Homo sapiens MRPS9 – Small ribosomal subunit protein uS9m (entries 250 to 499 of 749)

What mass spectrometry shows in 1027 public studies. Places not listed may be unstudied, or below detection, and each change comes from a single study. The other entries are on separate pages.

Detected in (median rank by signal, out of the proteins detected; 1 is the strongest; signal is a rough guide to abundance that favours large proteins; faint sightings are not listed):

tumor pericytes — #1900 of 5600 (1 study)
NCI-H1568 cells — #2200 of 7200 (1 study)
Huh1 cells — #2000 of 5900 (2 studies, 1900 to 2000)
iPSC-derived myoblasts — #2000 of 5700 (1 study)
MCF10A cells — #1700 of 4500 (10 studies, middle half 1600 to 2100)
RERF-LC-KJ cells — #1500 of 3300 (1 study)
iPSC-derived astrocytes — #2100 of 6800 (4 studies, 1200 to 3800)
H4 cells — #1900 of 5100 (1 study)
N/TERT keratinocytes — #1800 of 4700 (1 study)
MDA-MB-468 cells — #2000 of 5600 (5 studies, 1800 to 3100)
SW1990 cells — #2200 of 7000 (1 study)
OE19 cells — #1500 of 3200 (1 study)
midbrain organoids — #2100 of 6300 (1 study)
Flp-In 293 cells — #2300 of 7700 (1 study)
A431/CCKBR cells — #1600 of 3500 (1 study)
Kasumi-1 cells — #1800 of 4500 (3 studies, 1600 to 2500)
HepAD38 cells — #1700 of 4400 (1 study)
UT-7 cells — #2000 of 5900 (1 study)
hepatocyte spheroids — #1500 of 3100 (1 study)
BT12 cells — #1300 of 2400 (1 study)
SeAx cells — #1600 of 3500 (1 study)
HCCLM3 cells — #2000 of 5800 (1 study)
ACH-3P cells — #1400 of 2600 (1 study)
MIA PaCa-2 cells — #2100 of 6100 (9 studies, middle half 1400 to 2300)
H292 cells — #1100 of 1700 (1 study)
BT-474 cells — #2000 of 5800 (4 studies, 1200 to 2700)
kidney cortex — #1800 of 4600 (2 studies, 1500 to 2100)
NCI-H23 cells — #2100 of 6100 (2 studies, 1900 to 2300)
LM2 cells — #2300 of 7400 (1 study)
OE33 cells — #1800 of 4600 (2 studies, 1400 to 2200)
kidney — #1600 of 3600 (6 studies, 940 to 2100)
A549 cells (Homo sapiens with Influenza B virus) — #2000 of 5300 (1 study)
SK-N-BE(2) cells (Homo sapiens with Human alphaherpesvirus 3) — #2000 of 5600 (1 study)
dermal microvascular endothelial cells — #2200 of 6700 (2 studies, 1600 to 2800)
Hep3B2.1-7 cells — #2200 of 6600 (1 study)
EOL-1 cells — #2100 of 5900 (1 study)
SET-2 cells — #2100 of 5900 (1 study)
A375 cells — #2100 of 6000 (11 studies, middle half 1800 to 2300)
Patu-T cells — #1400 of 2800 (1 study)
SUM159PT cells — #2000 of 5600 (5 studies, 1200 to 3000)
renal proximal tubular epithelial cells — #2400 of 7500 (1 study)
RPE1 cells — #1800 of 4600 (3 studies, 1600 to 2900)
NCH82 cells — #1400 of 2600 (1 study)
H9 embryonic stem cells — #1800 of 4600 (1 study)
PNT1A cells — #2000 of 5300 (1 study)
WM-266-4 cells — #1400 of 2500 (1 study)
NBL-S cells — #1700 of 3900 (1 study)
myocardium — #1400 of 2800 (1 study)
MDA-MB-231 cells — #1900 of 5000 (28 studies, middle half 1600 to 2200)
Panc-1 cells — #2200 of 6200 (6 studies, 1600 to 2700)
U937 cells — #2000 of 5400 (6 studies, 1300 to 3100)
renal proximal tubular epithelial cells (Homo sapiens with BK polyomavirus) — #2400 of 7500 (1 study)
SW1463 cells — #2600 of 8600 (1 study)
THP-1 cells — #2000 of 5100 (15 studies, middle half 1800 to 2300)
T47D cells — #1800 of 4300 (8 studies, middle half 1600 to 2100)
C3A cells — #1600 of 3400 (1 study)
SK-N-BE(2)-C cells — #1900 of 4700 (1 study)
heart — #1800 of 4300 (2 studies, 1800 to 1900)
SQ20B cells — #1600 of 3200 (1 study)
bile duct — #1900 of 4600 (1 study)
NLF cells — #1700 of 3600 (1 study)
trophectoderm-like cells — #2600 of 8600 (1 study)
HFFF2 cells (Homo sapiens with Human betaherpesvirus 5) — #2300 of 6800 (1 study)
soleus muscle — #1900 of 4700 (2 studies, 1900 to 2000)
H441 cells — #2400 of 7600 (3 studies, 1400 to 3100)
THP-1 macrophages (Homo sapiens with Vaccinia virus) — #2400 of 7200 (1 study)
giant cell tumor of bone cells — #2400 of 7000 (1 study)
pancreatic neuroendocrine neoplasm — #2400 of 7000 (1 study)
occipital artery — #1800 of 4200 (1 study)
SaOS-2 cells — #2100 of 5400 (2 studies, 1300 to 2900)
H460 cells — #2300 of 6500 (1 study)
osteosarcoma cells — #2400 of 7100 (1 study)
THP-1 cells (Homo sapiens with Semliki Forest virus) — #2000 of 4900 (1 study)
HEL92.1.7 cells — #2200 of 5800 (1 study)
urothelial tumor cells — #1700 of 3700 (1 study)
coronary artery endothelial cells — #1800 of 3900 (2 studies, 1500 to 2100)
EBC-1 cells — #2400 of 7100 (1 study)
neural stem cells — #2600 of 8400 (2 studies, 2100 to 3200)
DU145 cells — #2300 of 6200 (2 studies, 1500 to 3100)
RCC4 cells — #2300 of 6300 (1 study)
AML cells — #2200 of 5800 (4 studies, 610 to 3200)
pancreatic islets — #2200 of 5800 (2 studies, 1900 to 2500)
Hs 578T cells — #2200 of 5600 (2 studies, 1900 to 2500)
fibroblasts — #2400 of 7000 (4 studies, 2000 to 3000)
iPSC-derived microglia — #2400 of 6700 (2 studies, 1800 to 3000)
thyroid — #1400 of 2200 (1 study)
peripheral blood leukemia cells — #2200 of 5600 (3 studies, 1800 to 2400)
iPSC-derived neural cells — #2600 of 8300 (1 study)
neuroepithelial stem cells — #1600 of 3200 (1 study)
U1 cells (Homo sapiens with Human immunodeficiency virus 1) — #2300 of 6400 (1 study)
A-498 cells — #2100 of 5300 (2 studies, 2000 to 2200)
MCF7-TR cells — #1600 of 3100 (1 study)
trophoblast stem cells — #2100 of 5200 (2 studies, 1400 to 2800)
ovarian carcinoma — #1900 of 4400 (1 study)
CD34+ hematopoietic stem/progenitor cells — #2400 of 7000 (1 study)
hTERT RPE-1 cells — #2500 of 7100 (3 studies, 1400 to 3300)
tumor — #2300 of 6200 (1 study)
MOLT-4 cells — #2200 of 5600 (2 studies, 1900 to 2500)
dermal lymphatic endothelial cells — #2000 of 4600 (1 study)
right atrial appendage — #1800 of 3900 (1 study)
AC16 cells — #2400 of 6500 (2 studies, 2200 to 2600)
iPSC-derived neurons — #2400 of 6800 (6 studies, 1400 to 3000)
143B cells — #2000 of 4500 (1 study)
skin-derived mast cells — #1900 of 4100 (1 study)
HLE-B3 cells — #2000 of 4600 (1 study)
fibroblasts (Homo sapiens with human cytomegalovirus) — #2400 of 6600 (1 study)
jejunal enteroids — #2400 of 6700 (1 study)
fibroblasts (Homo sapiens with Murine respirovirus) — #2600 of 7300 (1 study)
acute myeloid leukemia cells — #2000 of 4300 (1 study)
ovarian clear cell carcinoma cells — #2300 of 6100 (1 study)
lung — #2800 of 8800 (3 studies, 1700 to 4300)
jejunal enterocytes — #2400 of 6200 (1 study)
SW48 cells — #1700 of 3400 (1 study)
IMR-90 cells — #2600 of 7500 (1 study)
OCI-AML3 cells — #2000 of 4300 (3 studies, 1500 to 2300)
MO3.13 cells — #1700 of 3200 (1 study)
RT-112 cells — #1500 of 2600 (1 study)
SK-MEL-239 cells — #2100 of 4700 (1 study)
stem cell-derived islets — #2100 of 4700 (1 study)
SK-N-SH cells — #1800 of 3300 (1 study)
colon organoids — #2600 of 7500 (1 study)
Ewing sarcoma cells — #2600 of 7300 (1 study)
UPMD2 cells — #1700 of 3200 (1 study)
H1792 cells — #1600 of 2900 (1 study)
lymphoma cell lines — #2900 of 9100 (1 study)
A1847 cells — #2000 of 4400 (1 study)
nasal epithelium ALI culture (Homo sapiens with Severe acute respiratory syndrome coronavirus 2) — #2000 of 4300 (1 study)
HUVEC — #2500 of 6500 (5 studies, 1400 to 3800)
brain organoids (Homo sapiens with Oropouche virus) — #2200 of 5200 (1 study)
TT cells — #2800 of 8100 (1 study)
CHLA-266 cells — #1600 of 2700 (1 study)
neural progenitor cells — #2700 of 7300 (3 studies, 2200 to 2800)
telencephalic organoids — #2400 of 5900 (1 study)
podocytes — #1500 of 2400 (1 study)
SK-MEL-2 cells — #2500 of 6600 (1 study)
kidney tubules — #2200 of 5000 (1 study)
DLD-1 cells — #1900 of 3800 (9 studies, middle half 1400 to 2300)
HT-1080 cells — #2200 of 5000 (5 studies, 1400 to 2600)
adrenal gland — #2600 of 6900 (2 studies, 1800 to 3400)
nasal epithelium ALI culture — #2100 of 4300 (1 study)
ERα-CALUX cells — #2200 of 4700 (1 study)
induced neurons — #2600 of 6700 (4 studies, 2100 to 2900)
SK-N-SH cells (Homo sapiens with West Nile virus) — #1800 of 3200 (1 study)
placenta barrier model — #2600 of 7000 (1 study)
synovial membrane — #2600 of 7000 (1 study)
UMRC-2 cells — #1500 of 2400 (1 study)
granulosa cells — #2000 of 4000 (2 studies, 1700 to 2300)
brain — #2300 of 5500 (2 studies, 1900 to 2800)
bone marrow mesenchymal stem cells — #2700 of 7100 (1 study)
iPS cells — #2100 of 4300 (3 studies, 1900 to 2400)
H1944 cells — #1600 of 2700 (1 study)
KCNR cells — #3000 of 8700 (1 study)
HepaRG cells — #1500 of 2200 (2 studies, 1400 to 1600)
skeletal muscle — #1700 of 3000 (5 studies, 1300 to 3000)
astrocytes — #2200 of 4800 (2 studies, 1800 to 2600)
iPSC-derived astrocytes (Homo sapiens with JC polyomavirus) — #2800 of 7600 (1 study)
endothelial colony forming cells — #2900 of 8300 (1 study)
BxPC-3 cells — #1900 of 3400 (2 studies, 1800 to 1900)
HFF-1 cells (Homo sapiens with Human betaherpesvirus 5) — #2300 of 5100 (1 study)
pancreatic duct-like organoids — #2300 of 5200 (2 studies, 1900 to 2800)
SUP-T1 cells — #1800 of 3100 (1 study)
HFFF2 cells — #2600 of 6700 (1 study)
keratinocytes — #2100 of 4200 (4 studies, 1300 to 2700)
left ventricle myocardium — #1700 of 2800 (1 study)
intestinal epithelial cell monolayers — #2400 of 5500 (1 study)
HFFF-TERT fibroblasts (Homo sapiens with Vaccinia virus) — #2700 of 6900 (2 studies, 2400 to 3000)
ACHN cells — #1900 of 3400 (1 study)
melanoma — #2800 of 7300 (1 study)
SK-OV-3 cells — #2100 of 4400 (2 studies, 2100 to 2200)
adipocytes — #2000 of 3700 (2 studies, 1700 to 2300)
umbilical vein endothelial cells — #2500 of 5900 (3 studies, 650 to 3900)
JHOC-5 cells — #2700 of 6900 (2 studies, 2300 to 3100)
microglia — #2800 of 7200 (1 study)
interventricular septum — #2400 of 5400 (1 study)
VM-Cub-1 cells — #1600 of 2400 (1 study)
breast cell lines — #1600 of 2300 (1 study)
HFFF-TERT fibroblasts — #2700 of 6900 (2 studies, 2400 to 3000)
hepatocytes — #2100 of 4100 (2 studies, 1900 to 2300)
articular chondrocytes — #2800 of 7200 (1 study)
KM12C cells — #2700 of 6800 (1 study)
SK-N-SH cells (Homo sapiens with Japanese encephalitis virus) — #1900 of 3200 (1 study)
breast tumor — #2300 of 4700 (4 studies, 1800 to 2900)
MDA-MB-415 cells — #2100 of 4000 (1 study)
HCC1937 cells — #2100 of 4100 (1 study)
iPSC-derived podocytes — #1900 of 3400 (1 study)
ileum — #2000 of 3500 (1 study)
HBLAK cells — #1600 of 2400 (1 study)
MKL-1 cells (Homo sapiens with Merkel cell polyomavirus) — #2100 of 3900 (1 study)
BJ-5ta cells — #2700 of 6400 (1 study)
brain microvascular endothelial cells — #2300 of 4900 (5 studies, 2300 to 3400)
Caki-2 cells — #1900 of 3300 (1 study)
CD34+ bone marrow cells — #2200 of 4100 (1 study)
cancer-associated fibroblasts — #2800 of 6700 (2 studies, 2200 to 3400)
amniotic fluid cells — #1800 of 2700 (1 study)
SCC13 cells — #2200 of 4400 (1 study)
internal thoracic artery endothelial cells — #1900 of 3000 (1 study)
HFFF-TERT fibroblasts (Homo sapiens with Human betaherpesvirus 5) — #2800 of 7000 (2 studies, 2200 to 3400)
ARPE-19 cells — #2700 of 6600 (2 studies, 2100 to 3400)
aortic endothelial cells — #2700 of 6100 (2 studies, 1700 to 3600)
Caki-1 cells — #2000 of 3400 (1 study)
SK-BR-3 cells — #2500 of 5600 (3 studies, 1400 to 3800)
U251 cells — #2500 of 5400 (3 studies, 1100 to 3100)
OPM-2 cells — #3100 of 8100 (1 study)
Merkel cell carcinoma xenograft tumor (Homo sapiens with Mus musculus) — #3500 of 11000 (1 study)
cortical organoids — #2500 of 5400 (2 studies, 2000 to 3100)
PeTa cells — #2100 of 3700 (1 study)
H4 neuroglioma cells — #2000 of 3500 (1 study)
KM12SM cells — #2800 of 6700 (1 study)
bronchial epithelial cells — #2300 of 4600 (2 studies, 1900 to 2700)
JeKo-1 cells — #2500 of 5500 (1 study)
PC-3 and PC-3M cells — #1800 of 2600 (1 study)
breast — #2800 of 6600 (2 studies, 1700 to 3900)
mesenchymal stem cells — #2700 of 6300 (3 studies, 1600 to 3800)
SiHa cells (Homo sapiens with Human papillomavirus type 16) — #2200 of 3900 (1 study)
colon goblet cells — #2900 of 6800 (1 study)
brain endothelial cells — #3200 of 8500 (1 study)
skeletal muscle myotubes — #2000 of 3400 (2 studies, 1800 to 2300)
hematopoietic stem cells — #2100 of 3500 (1 study)
MelJuSo cells — #2500 of 5000 (2 studies, 1700 to 3300)
jejunal mucosa — #2800 of 6400 (1 study)
dermal fibroblasts — #2700 of 5900 (5 studies, 1500 to 3200)
temporal artery — #2300 of 4200 (1 study)
SK-HEP-1 cells — #2100 of 3600 (1 study)
lung adenocarcinoma cells — #3000 of 7100 (2 studies, 750 to 5200)
low-grade serous ovarian cancer cells — #2000 of 3400 (1 study)
T cells — #2300 of 4200 (4 studies, 840 to 3000)
hepatic progenitor cells — #2000 of 3400 (1 study)
Expi293F cells — #2100 of 3400 (1 study)
ChiPS4 cells — #2200 of 3900 (1 study)
stem cell-derived cardiomyocyte aggregates — #2200 of 4000 (1 study)
iPSC-derived macrophages — #3000 of 7200 (2 studies, 2600 to 3500)
Huh7 xenograft tumor (Homo sapiens with Mus musculus) — #2400 of 4400 (1 study)
CCRF-CEM cells — #2200 of 3600 (1 study)
honeycomb cyst airway — #2100 of 3500 (1 study)
bronchoalveolar lavage fluid — #2400 of 4600 (1 study)
imBMEP-A cells — #2100 of 3500 (1 study)
transplanted colon organoids — #2500 of 4700 (1 study)
colon mucosa — #2400 of 4600 (2 studies, 2300 to 2600)
lung endothelial cells — #3300 of 8500 (1 study)
BeWo b30 cells — #2300 of 4000 (1 study)
LX-2 cells — #3100 of 7300 (2 studies, 2700 to 3500)
cardiac fibroblasts — #2300 of 3900 (1 study)
bronchial epithelial cells (Homo sapiens with Severe acute respiratory syndrome-related coronavirus) — #2700 of 5400 (1 study)
Mast97 cells — #3400 of 8700 (1 study)
NCI-H2030 cells — #2700 of 5600 (2 studies, 2400 to 3100)
SKOV3-IP1 cells — #2900 of 6300 (1 study)
THP-1 macrophages — #2700 of 5500 (7 studies, 2100 to 3900)
neurons — #2800 of 5800 (1 study)
pancreatic cancer cell lines — #2200 of 3500 (1 study)
skin organoid epidermis — #3100 of 7100 (1 study)